Francisella tularensis FTN_1613 Peptidase, U61 family

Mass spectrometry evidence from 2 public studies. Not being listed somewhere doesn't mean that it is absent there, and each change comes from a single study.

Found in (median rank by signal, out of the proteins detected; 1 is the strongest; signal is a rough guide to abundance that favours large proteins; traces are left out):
cultured cells | rank 640 of 1300 (1 study)

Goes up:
lpxD1 null mutant vs wild type, both at 18 °C — membrane-enriched fraction of Francisella tularensis subsp. novicida U112 cultures — 2.4x (n=3)
lpxD1 null mutant vs wild type, both at 21 °C — membrane-enriched fraction of Francisella tularensis subsp. novicida U112 cultures — 2.3x (n=3)
lpxD1 null mutant vs wild type, both at 25 °C — membrane-enriched fraction of Francisella tularensis subsp. novicida U112 cultures — 2.3x (n=3)

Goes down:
lpxL null mutant vs wild type, both at 37 °C — membrane-enriched fraction of Francisella tularensis subsp. novicida U112 cultures — 2.5x (n=3)